Protein composition of the upper lung lobe in control domestic pigs [1-325 of 2927]

Lung tissue from the upper lobes of healthy control pigs was pulverized, lysed whole and analysed by label-free proteomics. These animals served as controls in a study of pulmonary vein banding of the lower lobes, a surgical model of pulmonary hypertension caused by pulmonary vein stenosis. In banded animals the upper lobes experience high pressure and high flow.

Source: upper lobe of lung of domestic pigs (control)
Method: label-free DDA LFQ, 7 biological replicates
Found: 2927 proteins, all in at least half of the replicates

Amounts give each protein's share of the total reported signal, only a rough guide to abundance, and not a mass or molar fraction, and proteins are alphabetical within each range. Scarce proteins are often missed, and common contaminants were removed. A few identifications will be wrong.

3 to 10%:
ACTG1 – actin, cytoplasmic 2
ALB – Albumin
HBB – Hemoglobin subunit beta
LOC100737768 – hemoglobin subunit alpha-like

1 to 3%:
ACTA2 – actin, aortic smooth muscle isoform X1
AHNAK – neuroblast differentiation-associated protein AHNAK
FLNA – filamin-A isoform X10
LOC100152327 – immunoglobulin lambda-like polypeptide 5 precursor
MYH9 – myosin-9
TF – serotransferrin precursor
VIM – Vimentin

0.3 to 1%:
A2M – alpha-2-macroglobulin isoform X2
ACTN1 – alpha-actinin-1
ANXA2 – Annexin A2
ANXA5 – annexin A5
APOA1 – Apolipoprotein A-I
C3 – Complement C3
CBR2 – Carbonyl reductase [NADPH] 2
COL6A3 – collagen alpha-3(VI) chain
DES – Desmin
EEF1A1 – elongation factor 1-alpha 1 isoform X1
FGA – fibrinogen alpha chain isoform X2
FGB – fibrinogen beta chain precursor
FGG – fibrinogen gamma chain isoform X1
FN1 – fibronectin
GAPDH – Glyceraldehyde-3-phosphate dehydrogenase
H2BC11 – histone H2B type 1-J
HP – Haptoglobin
HSP90AA1 – Heat shock protein HSP 90-alpha
HSPA8 – heat shock cognate 71 kDa protein
LMNA – prelamin-A/C isoform X1
LOC100125542 – immunoglobulin heavy variable 3-23
LOC396781 – IgG heavy chain precursor
MSN – Moesin
MYH11 – myosin-11
MYL6 – Myosin light polypeptide 6
NPG4 – Prophenin-2
PPIA – Peptidyl-prolyl cis-trans isomerase A
SPTAN1 – spectrin alpha chain, non-erythrocytic 1
SPTBN1 – spectrin beta chain, non-erythrocytic 1 isoform X1
TAGLN – transgelin
TGM2 – protein-glutamine gamma-glutamyltransferase 2
TLN1 – talin-1 isoform X3
TPM1 – tropomyosin alpha-1 chain isoform X3
TUBA1B – Tubulin alpha-1B chain
TUBB4B – tubulin beta-4B chain
VCL – Vinculin

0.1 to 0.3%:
ACTN4 – alpha-actinin-4 isoform X3
AHSG – alpha-2-HS-glycoprotein
ALDOA – fructose-bisphosphate aldolase A isoform X4
ANXA1 – Annexin A1
ANXA6 – annexin A6
ARHGDIA – rho GDP-dissociation inhibitor 1 isoform X2
ATP5F1A – ATP synthase F(1) complex subunit alpha, mitochondrial
ATP5F1B – ATP synthase subunit beta, mitochondrial
CALD1 – caldesmon isoform X6
CALM2 – calmodulin
CALR – Calreticulin
CAP1 – adenylyl cyclase-associated protein 1 isoform X1
CAT – Catalase
CAVIN1 – polymerase I and transcript release factor
CFL1 – Cofilin-1
CLTC – clathrin heavy chain 1 isoform X3
CNN1 – Calponin-1
COL1A1 – collagen alpha-1(I) chain isoform X3
COL6A2 – collagen alpha-2(VI) chain
CP – ceruloplasmin precursor
CSRP1 – cysteine and glycine-rich protein 1
DPYSL2 – dihydropyrimidinase-related protein 2 isoform X2
DYNC1H1 – cytoplasmic dynein 1 heavy chain 1
EEF2 – elongation factor 2 isoform X1
EHD2 – EH domain-containing protein 2
ENO1 – alpha-enolase isoform X1
FASN – fatty acid synthase
FHL1 – four and a half LIM domains protein 1
FLNB – filamin-B isoform X7
H2AC20 – histone H2A type 2-C
H2AX – histone H2AX
HNRNPA2B1 – heterogeneous nuclear ribonucleoproteins A2/B1 isoform X1
HNRNPK – heterogeneous nuclear ribonucleoprotein K isoform X3
HPX – Hemopexin
HSP90B1 – Endoplasmin
HSPA1B – Heat shock 70 kDa protein 1B
HSPA5 – 78 kDa glucose-regulated protein isoform X2
HSPB1 – Heat shock protein beta-1
HSPG2 – basement membrane-specific heparan sulfate proteoglycan core protein isoform X16
IQGAP1 – ras GTPase-activating-like protein IQGAP1
ITIH4 – inter-alpha-trypsin inhibitor heavy chain H4 isoform X2
KRT19 – keratin, type I cytoskeletal 19
KRT8 – keratin, type II cytoskeletal 8
LCP1 – plastin-2
LGALS1 – galectin-1
LMNB1 – lamin-B1
LOC100156325 – serpin A3-6
LOC100525821 – Histone H4
LOC100623720 – collagen alpha-1(VI) chain
LOC100739163 – glutathione S-transferase P-like isoform X3
LOC106504545 – serpin A3-8
LOC733637 – myosin regulatory light chain 2 protein isoform 2
MACF1 – microtubule-actin cross-linking factor 1
MYH10 – myosin-10
MYH14 – myosin-14 isoform X6
MYO1C – unconventional myosin-Ic isoform X4
ORM1 – alpha-1-acid glycoprotein isoform X2
P4HB – protein disulfide-isomerase
PARK7 – protein DJ-1
PDIA3 – protein disulfide-isomerase A3 precursor
PEBP1 – phosphatidylethanolamine-binding protein 1 isoform X1
PFN1 – profilin-1
PGK1 – Phosphoglycerate kinase 1
PKM – pyruvate kinase PKM isoform X8
PLEC – plectin isoform X21
PRDX2 – peroxiredoxin-2
PRDX6 – Peroxiredoxin-6
PZP – pregnancy zone protein
RBMS3 – RNA-binding motif, single-stranded-interacting protein 3 isoform X3
S100A12 – Protein S100-A12
SERPINH1 – serpin H1 precursor
TAGLN2 – transgelin-2
TKT – transketolase
TMSB4 – Thymosin beta-4
TNC – tenascin isoform X5
TNS1 – tensin-1
TPI1 – Triosephosphate isomerase
TPM2 – tropomyosin beta chain isoform X3
TPM3 – tropomyosin alpha-3 chain
TUBB – Tubulin beta chain
UBA52/UBC – Ubiquitin-ribosomal protein eL40 fusion protein
VCP – Transitional endoplasmic reticulum ATPase
XP_020934123.1 – trypsinogen isoform X1
YWHAB – 14-3-3 protein beta/alpha
YWHAE – 14-3-3 protein epsilon isoform X1
YWHAZ – 14-3-3 protein zeta/delta isoform X1

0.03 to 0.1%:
A1BG – alpha-1B-glycoprotein
ACO2 – Aconitate hydratase, mitochondrial
ACTR2 – actin-related protein 2
ACTR3 – actin-related protein 3
AGER – advanced glycosylation end product-specific receptor isoform X1
AKAP12 – A-kinase anchor protein 12
AKR1A1 – Aldo-keto reductase family 1 member A1
ALDH1A1 – retinal dehydrogenase 1
ALDH2 – Aldehyde dehydrogenase, mitochondrial
ALDH9A1 – 4-trimethylaminobutyraldehyde dehydrogenase isoform X1
ANXA4 – Annexin A4
AP2B1 – AP-2 complex subunit beta isoform X2
APOB – apolipoprotein B-100 isoform X1
ARF1 – ADP-ribosylation factor 1 isoform X3
ARHGDIB – rho GDP-dissociation inhibitor 2
ARPC1B – actin-related protein 2/3 complex subunit 1B isoform X1
ARPC2 – actin-related protein 2/3 complex subunit 2
BCAM – basal cell adhesion molecule isoform X1
BLVRB – flavin reductase (NADPH)
C4A – complement C4-A precursor
C4BPA – C4b-binding protein alpha chain isoform X2
CA1 – carbonic anhydrase 1
CA2 – carbonic anhydrase 2
CAND1 – cullin-associated NEDD8-dissociated protein 1
CANX – calnexin isoform X1
CAPN2 – calpain-2 catalytic subunit
CAPNS1 – Calpain small subunit 1
CAPZA1 – F-actin-capping protein subunit alpha-1
CAPZB – F-actin-capping protein subunit beta
CAV1 – Caveolin-1
CAVIN2 – serum deprivation-response protein
CCT2 – T-complex protein 1 subunit beta
CCT3 – T-complex protein 1 subunit gamma
CCT5 – T-complex protein 1 subunit epsilon isoform X1
CCT8 – T-complex protein 1 subunit theta
CFB – complement factor B precursor
CLIC1 – chloride intracellular channel protein 1
CLIC4 – chloride intracellular channel protein 4
CLIC5 – chloride intracellular channel protein 5
CNDP2 – cytosolic non-specific dipeptidase isoform X1
CNN3 – calponin-3
COL12A1 – collagen alpha-1(XII) chain isoform X2
COL14A1 – collagen alpha-1(XIV) chain isoform X4
CORO1A – coronin-1A
CORO1B – coronin-1B
CRIP2 – cysteine-rich protein 2 isoform X2
CSTB – cystatin-B
CTNNA1 – catenin alpha-1
CTNNB1 – catenin beta-1 isoform X1
CTNND1 – catenin delta-1 isoform X1
CTSB – Cathepsin B
CTSD – cathepsin D precursor
CYB5R3 – NADH-cytochrome b5 reductase 3-like
DBI – Acyl-CoA-binding protein
DCN – Decorin
DDX17 – probable ATP-dependent RNA helicase DDX17, partial
DDX39B – Spliceosome RNA helicase DDX39B
DHX9 – ATP-dependent RNA helicase A isoform X1
DPYSL3 – dihydropyrimidinase-related protein 3
EEF1G – elongation factor 1-gamma
EIF4A1 – eukaryotic initiation factor 4A-I
ENPP6 – ectonucleotide pyrophosphatase/phosphodiesterase family member 6
EPB41L2 – band 4.1-like protein 2 isoform X1
EZR – ezrin
FABP3 – Fatty acid-binding protein, heart
FABP5 – fatty acid-binding protein, epidermal
FBLN5 – fibulin-5 isoform X3
FBN1 – Fibrillin-1
FERMT2 – fermitin family homolog 2 isoform X6
FKBP1A – peptidyl-prolyl cis-trans isomerase FKBP1A
FLNC – filamin-C isoform X6
FSCN1 – fascin
GANAB – neutral alpha-glucosidase AB isoform X3
GC – vitamin D-binding protein
GDI2 – Rab GDP dissociation inhibitor beta
GLUD1 – Glutamate dehydrogenase 1, mitochondrial
GNAI2 – guanine nucleotide-binding protein G(i) subunit alpha-2 isoform X1
GNB4 – guanine nucleotide-binding protein subunit beta-4
GOT2 – Aspartate aminotransferase, mitochondrial
GPI – Glucose-6-phosphate isomerase
H2BC16 – histone H2B type 1-K
HMGB1 – High mobility group protein B1
HNRNPA1 – heterogeneous nuclear ribonucleoprotein A1 isoform X2
HNRNPA3 – heterogeneous nuclear ribonucleoprotein A3 isoform X5
HNRNPC – heterogeneous nuclear ribonucleoproteins C1/C2 isoform X4
HNRNPD – heterogeneous nuclear ribonucleoprotein D0 isoform X4
HNRNPF – heterogeneous nuclear ribonucleoprotein F
HNRNPL – heterogeneous nuclear ribonucleoprotein L
HNRNPM – heterogeneous nuclear ribonucleoprotein M isoform X1
HRG – histidine-rich glycoprotein precursor
HSP90AB1 – heat shock protein HSP 90-beta isoform X1
HSPD1 – 60 kDa heat shock protein, mitochondrial
IDH2 – isocitrate dehydrogenase , mitochondrial
ILF3 – interleukin enhancer-binding factor 3 isoform X4
ILK – integrin-linked protein kinase isoform X2
ITGB1 – Integrin beta-1
ITGB2 – Integrin beta-2
LAMA4 – laminin subunit alpha-4
LAMB2 – laminin subunit beta-2
LAMC1 – laminin subunit gamma-1 precursor
LAP3 – Cytosol aminopeptidase
LASP1 – LIM and SH3 domain protein 1 isoform X1
LDHA – L-lactate dehydrogenase A chain
LDHB – L-lactate dehydrogenase B chain
LOC100153899 – serpin A3-8
LOC100158003 – tubulin alpha-1D chain
LOC106504547 – serpin A3-8
LOC396684 – serpin A3-5
LOC396685 – serpin A3-8
LPP – lipoma-preferred partner
LTA4H – leukotriene A-4 hydrolase
LTF – Lactotransferrin
LUM – lumican precursor
MAP4 – microtubule-associated protein 4 isoform X18
MDH1 – Malate dehydrogenase, cytoplasmic
MDH2 – malate dehydrogenase, mitochondrial
MFAP4 – microfibril-associated glycoprotein 4
MIF – Macrophage migration inhibitory factor
MYL9 – Myosin regulatory light polypeptide 9
MYLK – myosin light chain kinase, smooth muscle isoform X1
MYOF – myoferlin isoform X5
NCL – nucleolin isoform X2
NID1 – nidogen-1 isoform X2
NID2 – nidogen-2 isoform X1
NME2 – Nucleoside diphosphate kinase B
NPEPPS – puromycin-sensitive aminopeptidase
NPG1 – Protegrin-1
OGN – mimecan isoform X1
PALM2AKAP2 – A-kinase anchor protein 2 isoform X2
PCBP1 – poly(rC)-binding protein 1
PDIA4 – protein disulfide-isomerase A4 precursor
PDIA6 – protein disulfide-isomerase A6 precursor
PDLIM1 – PDZ and LIM domain protein 1
PGAM1 – phosphoglycerate mutase 1
PGD – 6-phosphogluconate dehydrogenase, decarboxylating
PGM2 – phosphoglucomutase-2
PGM5 – phosphoglucomutase-like protein 5
PLG – Plasminogen
PLS3 – plastin-3
POSTN – periostin isoform 1 precursor
PPIB – peptidyl-prolyl cis-trans isomerase B
PPP2R1A – Serine/threonine-protein phosphatase 2A 65 kDa regulatory subunit A alpha isoform
PRDX1 – peroxiredoxin-1
PRDX5 – peroxiredoxin-5, mitochondrial
PRELP – prolargin
PSAP – saposin-B-Val isoform X5
PSME1 – Proteasome activator complex subunit 1
PTBP1 – Polypyrimidine tract-binding protein 1
PYGL – glycogen phosphorylase, liver form
RAC1 – ras-related C3 botulinum toxin substrate 1
RACK1 – Small ribosomal subunit protein RACK1
RAN – GTP-binding nuclear protein Ran
RAP1B – ras-related protein Rap-1b
RPLP2 – 60S acidic ribosomal protein P2
RPS3 – Small ribosomal subunit protein uS3
RPSA – Small ribosomal subunit protein uS2
S100A10 – protein S100-A10 isoform X1
S100A8 – protein S100-A8
S100A9 – protein S100-A9
SELENBP1 – selenium-binding protein 1 isoform X3
SEPTIN11 – septin-11 isoform X8
SEPTIN7 – septin-7 isoform X5
SERPINA1 – Alpha-1-antitrypsin
SERPINA3-2 – alpha-1-antichymotrypsin 2 precursor
SERPINB1 – leukocyte elastase inhibitor
SERPINB9 – serpin B9
SFPQ – splicing factor, proline- and glutamine-rich isoform X1
SLA-1 – MHC class I antigen 1 isoform X1
SLC25A5 – ADP/ATP translocase 2
SOD1 – Superoxide dismutase [Cu-Zn]
ST13 – hsc70-interacting protein
STAT1 – signal transducer and activator of transcription 1 isoform X4
STIP1 – stress-induced-phosphoprotein 1
TALDO1 – transaldolase
TCP1 – T-complex protein 1 subunit alpha
TGFBI – transforming growth factor-beta-induced protein ig-h3
TJP1 – tight junction protein ZO-1 isoform X10
TPM4 – tropomyosin alpha-4 chain isoform X1
TPPP3 – tubulin polymerization-promoting protein family member 3
TRIM25 – E3 ubiquitin/ISG15 ligase TRIM25
TXN – Thioredoxin
UBA1 – ubiquitin-like modifier-activating enzyme 1
UTRN – utrophin isoform X5
VAT1 – synaptic vesicle membrane protein VAT-1 homolog
VDAC1 – Non-selective voltage-gated ion channel VDAC1
VDAC2 – Non-selective voltage-gated ion channel VDAC2
VWF – von Willebrand factor isoform X1
WDR1 – WD repeat-containing protein 1
YWHAG – 14-3-3 protein gamma
YWHAH – 14-3-3 protein eta
YWHAQ – 14-3-3 protein theta
ZYX – zyxin

Hemoglobin chains and albumin lead the list, and transferrin, immunoglobulins, fibrinogens and complement C3 are also near the top, because lung tissue holds a great deal of blood. Smooth-muscle proteins such as smooth-muscle actin, myosin-11, desmin and transgelin are prominent, most likely from vessel and airway walls. Carbonyl reductase 2 also ranks high; in pigs it is a well-known abundant lung enzyme.